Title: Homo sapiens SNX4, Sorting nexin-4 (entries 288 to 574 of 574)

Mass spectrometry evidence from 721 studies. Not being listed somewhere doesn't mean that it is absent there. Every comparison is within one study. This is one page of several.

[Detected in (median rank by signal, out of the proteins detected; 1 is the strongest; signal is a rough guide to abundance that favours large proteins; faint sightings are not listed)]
VL-17A cells; #3000 of 6100 (1 study)
dental pulp stem cells; #2500 of 4400 (1 study)
PEO1 cells; #3000 of 6300 (1 study)
metastatic pancreatic ductal adenocarcinoma tumor; #3200 of 7000 (1 study)
organotypic epidermis; #3100 of 6700 (1 study)
HFFF-TERT fibroblasts (Homo sapiens with human cytomegalovirus); #2900 of 5800 (1 study)
NCI-H1568 cells; #3300 of 7200 (1 study)
cancer cell lines; #3200 of 6900 (2 studies, 3000 to 3500)
low-grade serous ovarian cancer cells; #2200 of 3400 (1 study)
NT2-D1 cells; #2700 of 4800 (1 study)
HPAC cells; #3000 of 6100 (1 study)
embryonic stem cells; #3700 of 9000 (3 studies, 2700 to 5200)
NCI-H1650 cells; #2200 of 3300 (1 study)
U2OS cells; #3200 of 6700 (11 studies, middle half 3100 to 3500)
U-87 MG cells; #3400 of 7900 (2 studies, 3000 to 3900)
HepG2 cells; #3200 of 7000 (16 studies, middle half 2900 to 3400)
skin organoid epidermis; #3300 of 7100 (1 study)
HFF-1 cells; #2800 of 5400 (3 studies, 1700 to 3500)
OPM-2 cells; #3500 of 8100 (1 study)
UPMD2 cells; #2200 of 3200 (1 study)
Ishikawa cells; #2800 of 5400 (2 studies, 1600 to 4100)
LM2 cells; #3300 of 7400 (1 study)
meninges; #2200 of 3100 (1 study)
Panc-1 cells; #3200 of 6600 (5 studies, 1200 to 4000)
MD55A3 cells; #3400 of 7700 (1 study)
SKOV3-IP1 cells; #3100 of 6300 (1 study)
1BR3-hTERT cells; #3400 of 7400 (1 study)
ileum; #2300 of 3500 (1 study)
Flp-In T-REx 293 cells; #3600 of 8300 (1 study)
Caco-2 cells (Homo sapiens with Severe acute respiratory syndrome coronavirus 2); #2800 of 5100 (4 studies, 2000 to 3700)
liver metastasis; #3300 of 7000 (1 study)
iPSC-derived myoblasts; #3000 of 5700 (1 study)
myoblasts; #2300 of 3400 (1 study)
OCI-Ly1 cells; #3500 of 7900 (1 study)
stem cell-derived cardiomyocyte aggregates; #2500 of 4000 (1 study)
umbilical vein endothelial cells; #3000 of 5900 (3 studies, 2600 to 3400)
NLF cells; #2400 of 3600 (1 study)
OV231 cells; #3400 of 7200 (1 study)
mature monocyte-derived dendritic cells (Homo sapiens with human herpesvirus 1); #2400 of 3800 (1 study)
endothelial cells; #2600 of 4300 (1 study)
HT-1080 cells; #3700 of 8500 (2 studies, 3500 to 3900)
ovarian tumor; #3400 of 7300 (3 studies, 3000 to 5400)
hepatocyte-like cells; #2300 of 3300 (1 study)
HUVEC-CS cells; #3100 of 5900 (1 study)
iPSC-derived cardioids; #2700 of 4600 (1 study)
brain microvascular endothelial cells; #2800 of 4900 (5 studies, 2400 to 3700)
A549 cells; #3400 of 7100 (18 studies, middle half 3000 to 3700)
pluripotent stem cell-derived neurons; #2600 of 4100 (1 study)
diffuse intrinsic pontine glioma cells; #2600 of 4100 (1 study)
MIA PaCa-2 cells; #3200 of 6100 (7 studies, 2600 to 3500)
meibomian gland carcinoma cells; #2500 of 3800 (1 study)
THP-1 macrophages; #3000 of 5500 (3 studies, 2200 to 3800)
HCT116 cells; #3300 of 6500 (20 studies, middle half 2900 to 4100)
differentiated neural progenitor cells; #3200 of 5900 (1 study)
HFFF2 cells (Homo sapiens with Human betaherpesvirus 5); #3400 of 6800 (1 study)
SK-BR-3 cells; #3100 of 5700 (2 studies)
stem cell-derived cerebral organoids; #3100 of 5600 (1 study)
SW480 cells; #3400 of 6700 (6 studies, 2700 to 3700)
MFM223 and MDA-MB-231 cells; #3400 of 6900 (1 study)
neural progenitor cells; #3500 of 7300 (3 studies, 3300 to 4100)
colon organoids; #3600 of 7500 (1 study)
HaCaT cells; #3800 of 8400 (3 studies, 2900 to 4200)
induced hepatocytes; #3200 of 5900 (1 study)
MCF7 and T47D cells; #3600 of 7400 (1 study)
OVCAR-3 cells; #3900 of 8700 (2 studies, 3100 to 4600)
RKO cells; #3500 of 7000 (5 studies, 2600 to 4100)
DLD-1 cells; #3400 of 6600 (5 studies, 2200 to 3900)
thyroid gland; #2600 of 4000 (1 study)
HLE-B3 cells; #2900 of 4600 (1 study)
bladder cancer cell lines; #2900 of 4900 (1 study)
N/TERT keratinocytes; #2900 of 4700 (1 study)
A431 cells; #3700 of 7900 (3 studies, 1700 to 4000)
A549 cells (Homo sapiens with Simian adenovirus Y25 with Severe acute respiratory syndrome coronavirus 2); #3400 of 6400 (1 study)
pancreatic stroma; #3100 of 5300 (1 study)
PC-3 cells; #3400 of 6600 (8 studies, middle half 2900 to 3800)
aortic smooth muscle cells; #3100 of 5300 (1 study)
H4 cells; #3000 of 5100 (1 study)
neuroblastoma cells; #2600 of 3800 (1 study)
intermediate monocytes; #2700 of 4100 (1 study)
HCT-15 cells; #3100 of 5400 (1 study)
induced pluripotent stem cells; #3800 of 7800 (11 studies, middle half 3300 to 4000)
lung tumor; #3500 of 6600 (3 studies, 2400 to 3500)
A549-ACE2 cells; #3200 of 5700 (2 studies, 3000 to 3500)
Panc 10.05 cells; #3200 of 5500 (1 study)
breast; #3500 of 6600 (2 studies)
esophagus; #3300 of 5900 (2 studies, 3100 to 3500)
DU145 cells; #3400 of 6200 (2 studies, 3100 to 3700)
iPSC-derived cardiac cells; #3600 of 6800 (1 study)
EBC-1 cells; #3600 of 7100 (1 study)
SK-N-BE(2) cells; #3500 of 6600 (2 studies)
293T cells; #3800 of 7600 (1 study)
brain organoids (Homo sapiens with Oropouche virus); #3200 of 5200 (1 study)
A549-hACE2 cells; #3600 of 6700 (1 study)
H441 cells; #3900 of 7700 (2 studies, 3700 to 4000)
A549-ACE2 cells (Homo sapiens with Severe acute respiratory syndrome coronavirus 2); #3100 of 5200 (3 studies, 3000 to 3500)
anterior lens capsule; #3200 of 5500 (1 study)
BE(2)-C cells; #3200 of 5400 (2 studies, 2300 to 4100)
subcutaneous adipose tissue; #3000 of 4800 (2 studies, 2600 to 3500)
HepAD38 cells; #2900 of 4400 (1 study)
293T cells (Homo sapiens with Severe acute respiratory syndrome coronavirus 2); #3800 of 7600 (1 study)
KBM-7 cells; #3800 of 7500 (1 study)
A549-hACE2 cells (Homo sapiens with Severe acute respiratory syndrome coronavirus 2); #3600 of 6700 (1 study)
Huh7 cells (Homo sapiens with Severe acute respiratory syndrome coronavirus 2); #3400 of 5900 (2 studies, 2700 to 4100)
SW1990 cells; #3700 of 7000 (1 study)
SEM cells; #4000 of 8100 (1 study)
exocrine pancreas parenchyma; #3400 of 5900 (1 study)
bronchial epithelial cells (Homo sapiens with Severe acute respiratory syndrome coronavirus 2); #3300 of 5400 (1 study)
limbal epithelial stem cells; #2800 of 4100 (1 study)
A375R cells; #3300 of 5600 (1 study)
iPSC-derived cardiomyocytes; #3600 of 6500 (3 studies, 1900 to 4500)
HMy2.C1R cells; #3900 of 7700 (1 study)
H9 embryonic stem cells; #3000 of 4600 (1 study)
colorectal adenoma; #3200 of 5200 (2 studies, 3100 to 3400)
pancreatic stellate cells; #3000 of 4200 (1 study)
high-grade glioma; #3100 of 4600 (1 study)
KYSE-270 cells; #4200 of 8300 (1 study)
A549 cells (Homo sapiens with Human adenovirus C serotype 5); #3400 of 5600 (1 study)
low-grade serous ovarian carcinoma cell lines; #3400 of 5500 (1 study)
liver; #3200 of 4900 (13 studies, middle half 2600 to 3300)
LNCaP cells; #3700 of 6500 (4 studies, 2200 to 4500)
Calu-3 cells (Homo sapiens with Severe acute respiratory syndrome coronavirus 2); #4000 of 7400 (3 studies, 3900 to 4500)
left ventricle; #3800 of 6700 (2 studies, 3000 to 4600)
hepatocytes; #3200 of 4800 (2 studies, 3000 to 3400)
oral squamous cell carcinoma; #3100 of 4600 (1 study)
HFF-1 cells (Homo sapiens with Human betaherpesvirus 5); #3300 of 5100 (1 study)
SK-N-BE(2) cells (Homo sapiens with Human alphaherpesvirus 3); #3500 of 5600 (1 study)
sperm; #3300 of 5000 (3 studies, 3000 to 4000)
K562 cells; #4000 of 7400 (10 studies, middle half 3300 to 4400)
BT-474 cells; #3700 of 6100 (3 studies, 2800 to 4400)
K029A cells; #3800 of 6600 (1 study)
prostate cancer cells; #4300 of 8400 (2 studies, 4000 to 4700)
HBEC3-KT cells; #3200 of 4600 (1 study)
pluripotent stem cells; #3600 of 5600 (1 study)
LNCaP AI cells; #3900 of 6700 (1 study)
SU.86.86 cells; #4300 of 7900 (1 study)
cultured cancer cells; #4400 of 8300 (1 study)
A549-ACE2 cells (Homo sapiens with Severe acute respiratory syndrome-related coronavirus); #3300 of 4800 (1 study)
peripheral blood mononuclear cells; #3800 of 6300 (3 studies, 2400 to 4000)
NCI-H2030 cells; #3800 of 6200 (1 study)
LM3 cells; #3500 of 5300 (1 study)
HFFF2 cells; #4000 of 6700 (1 study)
HaCaT cells (Homo sapiens with Human alphaherpesvirus 1); #3700 of 5800 (1 study)
KM12SM cells; #4000 of 6700 (1 study)
gastric cancer cell lines; #4200 of 7500 (1 study)
COR-L24 cells; #4500 of 8500 (1 study)
Jurkat cells; #4300 of 7500 (5 studies, 3900 to 5000)
22Rv1 cells; #3800 of 6000 (3 studies, 3200 to 4200)
MM.1S cells; #4100 of 7000 (3 studies, 4000 to 4200)
Ewing sarcoma cells; #4200 of 7300 (1 study)
RCC4 cells; #4000 of 6300 (1 study)
bronchial epithelial cells (Homo sapiens with Severe acute respiratory syndrome-related coronavirus); #3700 of 5400 (1 study)
myocardium; #3900 of 6000 (1 study)
Calu-3 cells; #4400 of 7400 (2 studies, 4200 to 4500)
JeKo-1 cells; #3800 of 5500 (1 study)
LP-1 cells; #4600 of 8100 (1 study)
KM12C cells; #4200 of 6800 (1 study)
TEX cells; #4200 of 6800 (1 study)
bronchial epithelial cells; #3800 of 5500 (1 study)
VCaP cells; #4300 of 7100 (1 study)
SW620 cells; #4200 of 6800 (3 studies, 3800 to 4300)
AsPC-1 cells; #4200 of 6700 (1 study)
TT cells; #4700 of 8100 (1 study)
DKFZ-BT66 cells; #4000 of 5700 (1 study)
skin tumor; #4300 of 6500 (1 study)
AML cells; #4400 of 6600 (1 study)
proximal tubular epithelial cells; #4300 of 6400 (1 study)
prostate cancer organoids; #4600 of 7100 (1 study)
lymphoma cell lines; #5300 of 9100 (1 study)
H460 cells; #4500 of 6500 (1 study)
RC-K8 cells; #4900 of 7800 (1 study)
CD34+ hematopoietic stem/progenitor cells; #4700 of 7000 (1 study)
thoracic aorta; #4600 of 6800 (1 study)
pancreatic neuroendocrine neoplasm; #4800 of 7000 (1 study)
mammary xenograft tumor (Homo sapiens with Mus musculus); #5400 of 8100 (1 study)
NCI-H1975 cells; #5300 of 7900 (1 study)
SK-MEL-147 cells; #5400 of 8000 (1 study)
BLM cells; #5300 of 7700 (1 study)
NCI-H929 cells; #5800 of 8500 (1 study)

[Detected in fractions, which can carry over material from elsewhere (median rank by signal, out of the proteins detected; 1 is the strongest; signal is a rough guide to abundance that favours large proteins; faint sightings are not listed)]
brain white matter, myelin; #850 of 4600 (1 study)
iPSC-derived cortical neurons, insoluble fraction; #890 of 3200 (1 study)
neuroblastoma xenograft, plasma membrane; #1200 of 4400 (1 study)
fibroblasts, organelles; #1500 of 6700 (1 study)
fibroblasts, organelles (Homo sapiens with Murine respirovirus); #1500 of 6700 (1 study)
cerebral cortex, synaptoneurosomes; #1400 of 5400 (1 study)
HEK293F cells, cytoplasm; #1500 of 5700 (1 study)
angular gyrus, sarkosyl-insoluble fraction; #1800 of 7500 (1 study)
spinal cord, synaptoneurosomes; #1600 of 5500 (1 study)
engineered vascular tissue, ECM-enriched extract (guanidine); #1900 of 7800 (1 study)
engineered vascular tissue, soluble extract; #2300 of 8100 (1 study)

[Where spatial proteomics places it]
cytosol, including cytoskeleton (UniProt gives early endosome membrane); HCC827 cells, U251 cells
Golgi apparatus, including endosome and lysosome; MCF7 cells, NCI-H322 cells

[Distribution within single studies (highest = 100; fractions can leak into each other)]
foreskin fibroblasts 100, embryoid bodies 62, induced pluripotent stem cells 57
SUP-B15 cells 100, TMD5 cells 62, SEM cells 62, LC4-1 cells 59, down to NALL-1 cells 17
CAL-33 cells 100, SK-N-AS cells 96, HEK293T cells 71, Jurkat cells 19
stromal vascular fraction 100, white adipose tissue 72, adipocytes 36
SNU-387 cells 100, SNU-182 cells 90, HuH-1 cells 70, Huh7 cells 68, down to HLE cells 29
SK-MEL-2 cells 100, LPS141 cells 99, A431 cells 96, MCF7 cells 70, down to K562 cells 20
MIA PaCa-2 cells 100, HPAC cells 84, Panc 10.05 cells 69, PANC-1 cells 58, down to AsPC-1 cells 39
GAMG cells 100, U2OS cells 58, HEK293 cells 57, HepG2 cells 48, down to K562 cells 9
SNU-387 cells 100, SNU-182 cells 89, HuH-1 cells 70, Huh7 cells 68, down to PH5CH-LTm cells 22
NIH:OVCAR-3 cells 100, SK-OV-3 cells 89, CaOV3 cells 58, ES-2 cells 50, down to IGROV1 cells 35
fractions of neural stem cells: cytosol 100, whole 90, nucleus 22

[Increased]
PeS-9 (4 µM, 48 h) vs DMSO vehicle, in human 22Rv1 prostate cancer cells: quantified only in PeS-9 48 h (n=3)
PRDX6 knockdown vs control siRNA, both with 4 Gy ionizing radiation, in human A549 lung carcinoma cells: 4.6x (n=3)
SARS-CoV-2 infection (24 h) vs mock, in human Calu-3 cells: 1.3x (n=3)
day 70 vs day 0 of differentiation, in human cerebral organoids derived from stem cells: 1.4x (n=4)
day 120 vs day 0 of differentiation, in human cerebral organoids derived from stem cells: 1.3x (n=4)
differentiated cells vs stem cells, in differentiated epithelial cells of human colon organoids grown in vitro vs stem cells of human colon organoids grown in vitro: 1.8x (n=3)
cortical organoids (IDMA medium) vs undifferentiated iPSCs, in 10-week cortical organoids differentiated from human induced pluripotent stem cells vs human induced pluripotent stem cells (UCLiOO017-A-1 line): 6.3x (n=3)
cortical organoids (BrainPhys medium) vs undifferentiated iPSCs, in 10-week cortical organoids differentiated from human induced pluripotent stem cells vs human induced pluripotent stem cells (UCLiOO017-A-1 line): 4.8x (n=3)
14 days of differentiation (PBS) vs undifferentiated, in human neural stem cells differentiated in culture for 14 days vs human neural stem cells in culture: 1.7x (n=3)
embryoid body differentiation vs undifferentiated stem cells, in embryoid bodies differentiated from human HS980 embryonic stem cells vs human HS980 embryonic stem cells: 1.3x (n=3)
neoplastic parenchyma vs histologically healthy acinar parenchyma, in microdissected parenchymal regions of pancreas from pancreatic ductal adenocarcinoma patients: 1.9x (n=9)
gefitinib-resistant HCC827/GR vs parental HCC827, in human HCC827 lung adenocarcinoma cells: 2x (n=3)
heat shock vs control, in crude chromatin fraction of human HEK293 cells: 4x (n=3)
heat shock followed by recovery vs control, in crude chromatin fraction of human HEK293 cells: 4.3x (n=3)
cysteine-free medium vs complete medium (24 h), in human HEK293T cells: 1.5x (n=4)
induced hepatocytes vs iPSCs, both control, in induced hepatocytes differentiated from human iPSCs in culture vs human induced pluripotent stem cells: 3.2x (n=5)
Ngn2-induced neurons (18 days) vs hiPSCs, in human hiPSC-derived Ngn2-induced neurons vs human hiPSCs: 5.4x (n=2)
day 1 vs day 0 of neuronal differentiation, in H9 human embryonic stem cells differentiating into induced neurons by NGN2 induction: 1.3x (n=2)
day 2 vs day 0 of neuronal differentiation, in H9 human embryonic stem cells differentiating into induced neurons by NGN2 induction: 1.6x (n=2)
day 4 vs day 0 of neuronal differentiation, in H9 human embryonic stem cells differentiating into induced neurons by NGN2 induction: 1.8x (n=2)
day 6 vs day 0 of neuronal differentiation, in H9 human embryonic stem cells differentiating into induced neurons by NGN2 induction: 2x (n=2); this study has 3 more such comparisons
9 days of differentiation vs undifferentiated iPSCs, in human iPSC-derived NGN2-induced glial-free excitatory neurons (igNeurons) differentiated from iPSCs: 3.8x (n=3)
day 40 neurons vs undifferentiated iPSCs, in human iPSC-derived NGN2-induced glial-free excitatory neurons (igNeurons) differentiated from iPSCs: 3.4x (n=3)
day 7 of neuronal induction vs undifferentiated iPSCs, in human iPSC-derived cells carrying doxycycline-inducible NGN2, cultured feeder-free: 5.7x (n=3)
day 14 of neuronal induction vs undifferentiated iPSCs, in human iPSC-derived cells carrying doxycycline-inducible NGN2, cultured feeder-free: 7x (n=3)
iPSC-derived endothelial cells (day 21) vs undifferentiated iPSCs, in human iPSC-derived endothelial cells vs human induced pluripotent stem cells: 2.6x (n=3)
day 17 of differentiation vs day 0, in human induced pluripotent stem cells differentiated into keratinocytes in culture: 1.5x (n=5)
day 3 of neuronal differentiation vs undifferentiated iPSCs, in human KOLF2.1J iPSCs differentiated into neurons in culture: 2x (n=5)
day 7 of neuronal differentiation vs undifferentiated iPSCs, in human KOLF2.1J iPSCs differentiated into neurons in culture: 3.4x (n=5)
day 10 of neuronal differentiation vs undifferentiated iPSCs, in human KOLF2.1J iPSCs differentiated into neurons in culture: 5.4x (n=5)
day 14 of neuronal differentiation vs undifferentiated iPSCs, in human KOLF2.1J iPSCs differentiated into neurons in culture: 6x (n=5); this study has 2 more such comparisons
day 3 vs day 0 of doxycycline-induced NGN3 differentiation, in human NGN3-inducible iPSC-derived neurons (NGN3m line) differentiated in culture: 1.8x (n=3)
day 5 vs day 0 of doxycycline-induced NGN3 differentiation, in human NGN3-inducible iPSC-derived neurons (NGN3m line) differentiated in culture: 3.1x (n=3)
day 5 vs day 3 of doxycycline-induced NGN3 differentiation, in human NGN3-inducible iPSC-derived neurons (NGN3m line) differentiated in culture: 1.6x (n=3)
day 11 of differentiation vs day 0 iPSCs, in human Ff-I01 iPSCs differentiated into hepatocyte-like cells in 2D culture: 1.6x (n=3)
day 13 of differentiation vs day 0 iPSCs, in human Ff-I01 iPSCs differentiated into hepatocyte-like cells in 2D culture: 2.3x (n=3)
day 17 of differentiation vs day 0 iPSCs, in human Ff-I01 iPSCs differentiated into hepatocyte-like cells in 2D culture: 2.7x (n=2)
day 21 of differentiation vs day 0 iPSCs, in human Ff-I01 iPSCs differentiated into hepatocyte-like cells in 2D culture: 2.4x (n=3)
hepatocellular carcinoma tumor vs adjacent non-tumor tissue, in liver tissue from patients with hepatocellular carcinoma: 1.5x (n=124)
day 15 of differentiation vs day 0, wild type, in human LUHMES cells differentiated towards neurons in culture: 2.8x (n=3)
neural progenitor cells vs pluripotent stem cells, in neural progenitor cells differentiated from human induced pluripotent stem cells vs human induced pluripotent stem cells: 1.6x (n=6)
PC3 prostate cancer cells vs benign RWPE-1 cells, both in MEM, in human PC3 prostate cancer cells vs human RWPE-1 benign prostate epithelial cells: 1.8x (n=3)
doxycycline-induced EWSR1-FLI1 knockdown vs untreated, in human RD-ES Ewing sarcoma cells with doxycycline-inducible EWSR1-FLI1 shRNA: 1.7x (n=3)
day 8 vs day 0 of neuronal induction, 2D culture, in human ReNcell neural stem cells differentiated into neurons: 1.5x (n=2)
day 18 vs day 0 of neuronal induction, 3D culture, in human ReNcell neural stem cells differentiated into neurons: 1.6x (n=2)
FT671 vs DMSO, undifferentiated, in human SH-SY5Y neuroblastoma cells: 1.6x (n=3)
prostratin vs untreated, in human U937 promonocytic cells: 1.4x (n=3)

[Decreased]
term vs second trimester gestation, in extracellular vesicles isolated from human amniotic fluid: 2.6x (n=6)
adipogenic differentiation (14 days) vs undifferentiated, in human bone marrow-derived mesenchymal stromal cells expanded in culture: 2.5x (n=5)
rosiglitazone vs solvent control, in adipocytes differentiated in culture from stromal vascular fraction cells of human subcutaneous adipose tissue: 2x (n=7)
cerebral amyloid angiopathy vs non-demented controls (Braak 0-3), in frontal cortex tissue homogenates from human donors: 1.5x (n=5)
iPSC 201B7 vs parental dermal fibroblasts, in human induced pluripotent stem cells 201B7 vs human dermal fibroblasts HDF1388 in culture: 2.2x (n=3)
aneurysm tissue without thrombus vs control aorta, in infrarenal abdominal aorta tissue from human adults: 3.7x (n=5)
day 7 of differentiation vs day 0 iPSCs, in human Ff-I01 iPSCs differentiated into hepatocyte-like cells in 2D culture: 1.3x (n=3)
chronic BRAF-inhibitor resistant vs parental, both DMSO-treated, in human K029A melanoma cells: 1.8x (n=3)
tamoxifen-resistant (TAMR) vs parental, both serum-starved and unstimulated, in human MCF7 breast cancer cells: 1.6x (n=3)
tamoxifen-resistant (TAMR) cells with 4-hydroxytamoxifen vs parental cells in normal medium, in human MCF7 breast cancer cells: 1.6x (n=3)
M1 polarization (LPS + IFN-gamma) vs M2 polarization (IL-4 + IL-13), in in vitro polarized macrophages derived from blood monocytes of healthy donors: 1.8x (n=3)
48 h after enzymatic dissociation vs undissociated monolayer, in human induced pluripotent stem cell-derived retinal pigment epithelium monolayers: 1.4x (n=3)
TBXT-inhibiting DARPin D4 vs control DARPin E3_5, both with non-targeting sgRNA, in human UM-Chor1 chordoma cells expressing Cas9: 1.6x (n=3)

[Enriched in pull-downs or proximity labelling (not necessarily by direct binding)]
endocytosed biotinylated capture vs control capture, hypoxia, in streptavidin pull-downs from patient-derived glioblastoma culture U3017MG: quantified only in Endocytosed hypoxia (n=3)

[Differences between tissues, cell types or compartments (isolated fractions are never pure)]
late vs early endosomes, infected without amphotericin B, in Homo sapiens A549 cells: 1.9x lower (n=3)
primary adipocytes vs stromal vascular fraction, in Homo sapiens: 2.6x lower (n=7)
density fraction 4 (endo-lysosomal-enriched EVs) vs fraction 1 (plasma membrane-enriched EVs), in extracellular vesicles isolated by density gradient from postmortem brain tissue of individuals with Alzheimer's disease: 2.6x higher (n=8)
density fraction 8 vs fraction 1, in extracellular vesicles isolated by density gradient from postmortem brain tissue of individuals with Alzheimer's disease: 2.3x higher (n=5)
immune-enriched vs tumor-enriched cellular neighborhood, in archival FFPE triple-negative breast cancer tissue, laser-microdissected cellular neighborhoods: 1.7x lower (n=4)
nucleus vs cytosol, resting cells, in Homo sapiens CD4+ T cells: 1.9x lower (n=3)
membrane/organelle fraction vs cytosol, resting cells, in Homo sapiens CD4+ T cells: 2.3x lower (n=3)
cultured fibroblasts vs cultured keratinocytes, in Homo sapiens: 3.2x higher (n=5)
fibroblasts vs iPSCs, in Homo sapiens: 1.7x higher (n=3)
foreskin fibroblasts vs HS980 embryonic stem cells, in Homo sapiens: 1.3x higher (n=3)
nuclear fraction vs cytoplasmic fraction, in Homo sapiens HEK293F cells: 5.7x lower (n=4)
HUVECs vs iPSCs, in Homo sapiens: 2.2x higher (n=3)
KURAMOCHI vs NIHOVCAR3 cells, in Homo sapiens: 2.1x lower (n=6)
liver sinusoidal endothelial cells vs hepatocytes, in Homo sapiens: 3.2x higher (n=3)
blood vessels vs alveoli, in laser-microdissected formalin-fixed paraffin-embedded lung sections from people with idiopathic pulmonary fibrosis: 1.8x lower (n=3)
nucleus vs whole cell input, in human neural stem cells: 3.6x lower (n=4)
nucleus vs cytosol, in human neural stem cells: 4.3x lower (n=4)
hSYN1::dTomato+ neurons vs SOX2::EGFP+ progenitors at day 40, in Homo sapiens: 1.5x higher (n=3)
hSYN1::dTomato+ neurons vs SOX2::EGFP+ progenitors at day 60, in Homo sapiens: 1.3x higher (n=3)
hSYN1::dTomato+ neurons vs SOX2::EGFP+ progenitors at day 90, in Homo sapiens: 1.4x higher (n=3)
hSYN1::dTomato+ neurons vs SOX2::EGFP+ progenitors at day 120, in Homo sapiens: 1.3x higher (n=3)

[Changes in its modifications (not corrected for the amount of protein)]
K419 ubiquitination (GlyGly on lysine) (O95219): serpinc1 overexpression vs control lentivirus, in human HepG2 cells stably transduced with lentivirus: 2.1x lower (n=3)
S22 phosphorylation (O95219): 10% serum (10 min) vs untreated, in human cardiac myocytes (HCM) in culture: 1.8x higher (n=4)
S22 phosphorylation (O95219): USP7 inhibitor (4 h) vs untreated, in human retinal pigment epithelial cells: 1.7x higher (n=2)